# thrB Homoserine kinase in Yersinia pestis

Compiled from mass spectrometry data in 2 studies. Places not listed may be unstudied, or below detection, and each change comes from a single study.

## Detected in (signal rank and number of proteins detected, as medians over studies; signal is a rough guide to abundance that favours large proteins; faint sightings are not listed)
  cultured cells	rank 1100 of 1600 (1 study)

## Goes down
  hdfR deletion vs wild type, grown at 21 °C — Yersinia pestis KIM10+ grown in LB broth at 21 °C to mid-exponential phase — 1.8x (n=5)
  hdfR deletion vs wild type, grown at 37 °C — Yersinia pestis KIM10+ grown in LB broth at 37 °C to mid-exponential phase — 1.9x (n=5)